## Probable sodium/proton antiporter (PA5529) in Pseudomonas aeruginosa [Q9HT44]

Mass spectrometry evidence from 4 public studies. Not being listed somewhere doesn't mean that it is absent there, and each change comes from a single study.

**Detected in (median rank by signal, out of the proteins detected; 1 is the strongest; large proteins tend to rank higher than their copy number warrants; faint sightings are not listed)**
* cultured cells; #2400 of 3500 (2 studies, 1900 to 2800)

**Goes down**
* oxaborole-resistant mutant 11 vs wild type — Pseudomonas aeruginosa cultured in LB medium to early stationary phase — 1.6× (n=4)
* 10 µM D3 vs DMSO — Pseudomonas aeruginosa PAO1 cells — quantified only in DMSO (n=4)